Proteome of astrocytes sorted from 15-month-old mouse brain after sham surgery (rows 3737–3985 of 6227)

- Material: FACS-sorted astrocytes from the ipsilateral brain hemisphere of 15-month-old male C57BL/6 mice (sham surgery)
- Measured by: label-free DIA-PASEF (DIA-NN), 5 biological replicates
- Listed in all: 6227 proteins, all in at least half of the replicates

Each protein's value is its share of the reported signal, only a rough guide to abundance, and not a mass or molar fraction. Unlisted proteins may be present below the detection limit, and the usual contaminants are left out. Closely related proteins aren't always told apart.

gene	share (ppm)	found_in
Usp4	22	5/5
Eef1akmt2	22	5/5
Sox9	22	5/5
Commd2	22	5/5
Cdkn2aipnl	22	5/5
Ugt8	22	5/5
Cavin2	22	5/5
Lbr	22	5/5
Rela	22	5/5
Thumpd3	22	5/5
Galnt16	22	5/5
Abca1	22	5/5
Agap1	22	5/5
Itpkb	22	5/5
Mxd1	22	3/5
Miga2	22	5/5
Znf512	22	5/5
Ppp4r2	22	5/5
Vezf1	22	5/5
Ift25	22	5/5
Mylk	22	5/5
Nme9	22	5/5
Taf9b	22	5/5
Eppk1	22	5/5
Ift70b	22	5/5
Spag7	22	5/5
Hmgn3	22	5/5
Ubl7	22	5/5
Q9CYS6	22	5/5
Tkfc	22	5/5
Tbc1d17	22	5/5
Impact	22	5/5
Smpd4	22	5/5
Xylb	22	5/5
Eif3d	22	5/5
Lrrc40	22	5/5
Prxl2b	22	5/5
Mtss2	22	5/5
Dtx3	22	5/5
Imp3	22	4/5
Otud7b	22	5/5
Mrpl19	22	5/5
Bcar1	22	5/5
Pelp1	22	5/5
Usp10	22	5/5
Inf2	22	5/5
Umps	22	5/5
Mrps6	22	5/5
Dnaja3	22	5/5
Ift74	22	5/5
Arl2bp	22	5/5
Rcn3	22	5/5
Wdr43	22	5/5
Cdk17	22	5/5
Adgre5	22	5/5
Rogdi	22	5/5
Stambp	22	5/5
Fntb	22	5/5
Uba6	22	5/5
Ap3b1	22	5/5
Myo5a	22	5/5
Cfap300	22	5/5
Spred1	22	4/5
Guf1	22	5/5
Rasa2	22	5/5
Uba7	22	4/5
Tnik	22	5/5
Ube2e1/Ube2e3/Ube2e2	22	5/5
Trim9	22	5/5
Gjc3	22	4/5
Ncam2	22	5/5
Tbc1d13	22	5/5
Eif2a	22	5/5
Cdc37l1	22	5/5
Nudt7	22	5/5
Arid2	22	5/5
Pkd2	22	5/5
Ube2o	22	5/5
Nmt2	21	5/5
Clic5	21	5/5
Mib1	21	5/5
Vgf	21	5/5
Thumpd1	21	5/5
Taf6	21	5/5
Abi2	21	5/5
Pml	21	5/5
Morf4l1	21	5/5
Fbxo6	21	5/5
Tor1aip2	21	5/5
Ttc21a	21	5/5
Manba	21	5/5
Arfgef2	21	5/5
Smarcd1	21	5/5
Ciapin1	21	5/5
Adissp	21	5/5
Tbc1d15	21	5/5
Odad1	21	4/5
Lmf1	21	5/5
Adam23	21	5/5
Gad2	21	5/5
Manea	21	5/5
Gnptab	21	5/5
Akap10	21	5/5
Pitpnm1	21	5/5
Ring1	21	5/5
Chmp2b	21	5/5
Gapdhs	21	5/5
Rbm26	21	5/5
Rab12	21	5/5
Tmem30a	21	5/5
Abraxas2	21	5/5
Rnf220	21	5/5
Prmt5	21	5/5
Apbb1	21	5/5
Lgals9	21	5/5
Pdp1	21	5/5
Cyfip2	21	5/5
Soat1	21	5/5
Ifit1	21	5/5
Dcaf1	21	5/5
Lipt2	21	3/5
Plcg1	21	5/5
Cd38	21	5/5
Med18	21	5/5
Trappc11	21	5/5
Slc7a2	21	5/5
Fnbp4	21	5/5
Adam10	21	5/5
Il6st	21	5/5
Dlgap4	21	5/5
Stx18	21	5/5
Ankrd46	21	5/5
Wdr7	21	5/5
Rnf40	21	5/5
Zc3h18	21	5/5
Caskin2	21	5/5
Cep135	21	5/5
Ccdc39	21	5/5
Cetn4	21	5/5
Mrpl9	21	5/5
Anapc7	21	5/5
Gigyf2	21	5/5
Fn3k	21	5/5
Kank3	21	5/5
Nfyb	21	5/5
Hypk	21	5/5
Fbxo7	21	5/5
Ythdf2	21	5/5
Adck1	21	5/5
Scrg1	21	5/5
Vipas39	21	5/5
Adam17	21	5/5
Camk2n1	21	5/5
Yeats4	21	5/5
Usp11	21	5/5
RtcA	21	5/5
Nek1	21	5/5
Dnajb13	21	5/5
Ap3s1	21	5/5
Ctc1	21	5/5
Ciao3	21	5/5
Sec63	21	5/5
Uprt	21	5/5
Mepce	21	5/5
Snx4	21	5/5
Iqsec1	21	5/5
Rptor	21	5/5
Ccdc51	21	5/5
Lrsam1	21	5/5
Gfm2	21	5/5
Tsr2	21	5/5
Prpf40b	21	5/5
Ubr7	21	5/5
Tspan9	21	5/5
Pcf11	21	5/5
Cdc42ep1	20	5/5
Spcs1	20	5/5
Rpap3	20	5/5
Wdr13	20	5/5
Sgtb	20	5/5
Nkrf	20	4/5
Vps41	20	5/5
Arl5a	20	5/5
Nipbl	20	5/5
Ppox	20	5/5
Fry	20	5/5
Pkp4	20	5/5
Ncoa2	20	5/5
Nfix	20	5/5
Rab28	20	5/5
Mars2	20	5/5
Abcg2	20	5/5
Gabbr2	20	5/5
Fam98a	20	5/5
Pds5a	20	5/5
Plbd1	20	5/5
Dzank1	20	4/5
Sms	20	5/5
Ptprd	20	5/5
Cnot3	20	5/5
Exosc6	20	4/5
Asah2	20	5/5
Pdcl3	20	5/5
Mrps35	20	5/5
D3Ertd751e	20	5/5
Eif2s2	20	5/5
Ccdc40	20	4/5
Carm1	20	5/5
Vps39	20	5/5
Dock7	20	5/5
Srpra	20	5/5
Mtmr6	20	5/5
Dlg4	20	5/5
Gstm4	20	5/5
Cd63	20	5/5
Fkbp5	20	5/5
Wdr47	20	5/5
Thap11	20	5/5
Cdc23	20	5/5
Xrn1	20	5/5
Ccnk	20	5/5
Tbc1d10b	20	5/5
Golga4	20	5/5
Dffa	20	5/5
Hspbp1	20	5/5
Arhgef26	20	5/5
Srp72	20	5/5
Nasp	20	5/5
Jpt2	20	5/5
H2-K1	20	5/5
Fto	20	5/5
Zmat2	20	4/5
Pcdhgc3	20	5/5
Kidins220	20	5/5
Afdn	20	5/5
Add2	20	5/5
Aamp	20	5/5
Tubgcp2	20	5/5
Kifc3	20	5/5
Rmdn2	20	5/5
Nosip	20	5/5
Jak1	20	5/5
Os9	20	5/5
Dync2h1	20	5/5
Fndc3a	20	5/5
Dgkb	20	5/5
Arhgap35	20	5/5
Exosc1	20	5/5
Baiap2	20	5/5